Saccharomyces cerevisiae Protein STB3 (STB3)

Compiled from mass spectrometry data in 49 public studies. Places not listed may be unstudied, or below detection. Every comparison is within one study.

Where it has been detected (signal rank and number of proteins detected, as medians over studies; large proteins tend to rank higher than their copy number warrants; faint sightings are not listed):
  colonies | rank 1200 of 2500 (1 study)
  cultured cells | rank 1900 of 3700 (39 studies, middle half 1500 to 2300)
  meiotic cells | rank 1700 of 2600 (1 study)

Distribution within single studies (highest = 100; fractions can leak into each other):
  fractions of cultured cells: 30 kDa filter retentate 100, 50 kDa filter retentate 44, 100 kDa filter retentate 27

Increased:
  wild-type Saccharomyces cerevisiae cells grown in SCD medium; tunicamycin (4 h) vs untreated: 2.1× (n=4)
  wild-type Saccharomyces cerevisiae cells grown in SCD medium; tunicamycin (4 h) vs untreated, in rpn4 deletion cells: 1.6× (n=4)
  Saccharomyces cerevisiae cells; 37 °C for 60 min vs 25 °C, Hsf1-depleted Msn2/4-deleted cells: 2.5× (n=3)
  Saccharomyces cerevisiae cells; Hsf1 depletion with Msn2/Msn4 deletion vs wild type, at 37 °C for 60 min: 2.3× (n=2)
  whole-cell homogenate of Saccharomyces cerevisiae (strain SSY122) cells grown in SCD medium; 8 mM DTT (2 h) vs untreated: 1.7× (n=3)
  whole-cell homogenate of Saccharomyces cerevisiae (strain SSY122) cells grown in SCD medium; 2 ug/ml tunicamycin (3 h) vs untreated: 1.7× (n=3)

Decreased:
  chromatin fraction of alpha-factor G1-arrested Saccharomyces cerevisiae cells; Zeocin vs untreated, in wild-type cells: 1.4× (n=3)
  Saccharomyces cerevisiae W303-derived yeast cells; atg13 deletion vs wild type, both under nitrogen starvation: 1.5× (n=3)
  whole cells of Saccharomyces cerevisiae strain BY4741; oleate vs glucose as carbon source: 1.6× (n=4)

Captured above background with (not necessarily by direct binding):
  anti-GFP pull-downs from rapamycin-treated Saccharomyces cerevisiae cells; eGFP-Atg8 pull-down (wild-type Ede1) vs untagged control: 2.4× (n=4)
  streptavidin pull-downs of desthiobiotin-labeled proteins from Saccharomyces cerevisiae cells; DestniID-Odc1 proximity labeling vs empty-vector control: quantified only in DestniID-Odc1 (n=3)

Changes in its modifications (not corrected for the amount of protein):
  S146 phosphorylation (Q12427): Saccharomyces cerevisiae cells grown in synthetic dextrose complete medium; rapamycin for 1 h vs untreated, in npr1 deletion cells: 6.9× lower (n=3)
  S146 phosphorylation (Q12427): Saccharomyces cerevisiae wild-type cells grown in synthetic dextrose complete medium; nitrogen starvation vs exponential growth, wild type: 2.9× lower (n=6)
  S149 phosphorylation (Q12427): Saccharomyces cerevisiae wild-type cells grown in synthetic dextrose complete medium; nitrogen starvation vs exponential growth, wild type: 1.8× lower (n=6)
  S231 phosphorylation (Q12427): Saccharomyces cerevisiae wild-type cells grown in synthetic dextrose complete medium; nitrogen starvation vs exponential growth, wild type: 3.3× lower (n=6)
  S235 phosphorylation (Q12427): Saccharomyces cerevisiae cells grown in synthetic dextrose complete medium; rapamycin for 1 h vs untreated, in npr1 deletion cells: 3.5× lower (n=3)
  S235 phosphorylation (Q12427): Saccharomyces cerevisiae wild-type cells grown in synthetic dextrose complete medium; nitrogen starvation vs exponential growth, wild type: 5.7× lower (n=6)
  S241 phosphorylation (Q12427): Saccharomyces cerevisiae wild-type cells grown in synthetic dextrose complete medium; nitrogen starvation vs exponential growth, wild type: 8.7× lower (n=6)
  S248 phosphorylation (Q12427): Saccharomyces cerevisiae wild-type cells grown in synthetic dextrose complete medium; nitrogen starvation vs exponential growth, wild type: 6.6× lower (n=6)
  S254 phosphorylation (Q12427): Saccharomyces cerevisiae cells grown in synthetic dextrose complete medium; rapamycin for 1 h vs untreated, in npr1 deletion cells: 4× lower (n=3)
  S285 phosphorylation (Q12427): Saccharomyces cerevisiae cells grown in SD medium; 8 days of starvation vs exponential growth, both untreated: 2.2× lower (n=3)
  S285 phosphorylation (Q12427): Saccharomyces cerevisiae cells grown in SD medium; heat shock vs exponential growth, both untreated: 5.3× lower (n=3)
  S286 phosphorylation (Q12427): Saccharomyces cerevisiae BY4741 cells; starvation vs exponential growth: 3.2× higher (n=2)
  S32 phosphorylation (Q12427): Saccharomyces cerevisiae wild-type cells grown in synthetic dextrose complete medium; nitrogen starvation vs exponential growth, wild type: 2.8× higher (n=6)
  S33 phosphorylation (Q12427): Saccharomyces cerevisiae cells grown in synthetic dextrose complete medium; rapamycin for 1 h vs untreated, in npr1 deletion cells: 3.9× higher (n=3)
  S33 phosphorylation (Q12427): Saccharomyces cerevisiae wild-type cells grown in synthetic dextrose complete medium; nitrogen starvation vs exponential growth, wild type: 2.4× higher (n=6)
  S337 phosphorylation (Q12427): Saccharomyces cerevisiae cells grown in synthetic dextrose complete medium; rapamycin for 1 h vs untreated, in npr1 deletion cells: 2.9× lower (n=3)
  S337 phosphorylation (Q12427): Saccharomyces cerevisiae cells grown in SD medium; heat shock vs exponential growth, both untreated: quantified only in exponential untreated (n=3)
  S337 phosphorylation (Q12427): Saccharomyces cerevisiae wild-type cells grown in synthetic dextrose complete medium; nitrogen starvation vs exponential growth, wild type: 5× lower (n=6)
  S341 phosphorylation (Q12427): Saccharomyces cerevisiae cells grown in synthetic dextrose complete medium; rapamycin for 1 h vs untreated, in npr1 deletion cells: 3.4× lower (n=3)
  S345 phosphorylation (Q12427): Saccharomyces cerevisiae cells grown in synthetic dextrose complete medium; rapamycin for 1 h vs untreated, in npr1 deletion cells: 11× lower (n=3)
  S345 phosphorylation (Q12427): Saccharomyces cerevisiae wild-type cells grown in synthetic dextrose complete medium; nitrogen starvation vs exponential growth, wild type: 2.7× lower (n=6)
  S345 and/or S350 phosphorylation (Q12427): Saccharomyces cerevisiae BY4741 cells; starvation vs exponential growth: 2.9× lower (n=2)
  S350 phosphorylation (Q12427): Saccharomyces cerevisiae cells grown in synthetic dextrose complete medium; rapamycin for 1 h vs untreated, in npr1 deletion cells: 2.7× lower (n=3)
  S374 phosphorylation (Q12427): Saccharomyces cerevisiae wild-type cells grown in synthetic dextrose complete medium; nitrogen starvation vs exponential growth, wild type: 1.9× lower (n=6)
  S378 phosphorylation (Q12427): Saccharomyces cerevisiae cells grown in synthetic dextrose complete medium; rapamycin for 1 h vs untreated, in npr1 deletion cells: 1.7× lower (n=3)
  S382 phosphorylation (Q12427): Saccharomyces cerevisiae wild-type cells grown in synthetic dextrose complete medium; nitrogen starvation vs exponential growth, wild type: 1.6× higher (n=6)
  S9 phosphorylation (Q12427): Saccharomyces cerevisiae cells grown in synthetic dextrose complete medium; rapamycin for 1 h vs untreated, in npr1 deletion cells: 2.6× higher (n=3)
  S9 phosphorylation (Q12427): Saccharomyces cerevisiae BY4741 cells; starvation vs exponential growth: 2.9× higher (n=2)
  T175 phosphorylation (Q12427): Saccharomyces cerevisiae cells grown in synthetic dextrose complete medium; rapamycin for 1 h vs untreated, in npr1 deletion cells: 3.1× higher (n=3)
  T175 phosphorylation (Q12427): Saccharomyces cerevisiae wild-type cells grown in synthetic dextrose complete medium; nitrogen starvation vs exponential growth, wild type: 2.8× higher (n=6)
  T262 phosphorylation (Q12427): Saccharomyces cerevisiae cells grown in synthetic dextrose complete medium; rapamycin for 1 h vs untreated, in npr1 deletion cells: 2.6× higher (n=3)
  T336 phosphorylation (Q12427): Saccharomyces cerevisiae wild-type cells grown in synthetic dextrose complete medium; nitrogen starvation vs exponential growth, wild type: 5.8× lower (n=6)
  T340 phosphorylation (Q12427): Saccharomyces cerevisiae cells grown in synthetic dextrose complete medium; rapamycin for 1 h vs untreated, in npr1 deletion cells: 8× lower (n=3)
  T340 phosphorylation (Q12427): Saccharomyces cerevisiae BY4741 cells; starvation vs exponential growth: quantified only in Exponential (n=2)
  T370 phosphorylation (Q12427): Saccharomyces cerevisiae cells grown in synthetic dextrose complete medium; rapamycin for 1 h vs untreated, in npr1 deletion cells: 3.7× lower (n=3)
  T370 phosphorylation (Q12427): Saccharomyces cerevisiae wild-type cells grown in synthetic dextrose complete medium; nitrogen starvation vs exponential growth, wild type: 3.6× lower (n=6)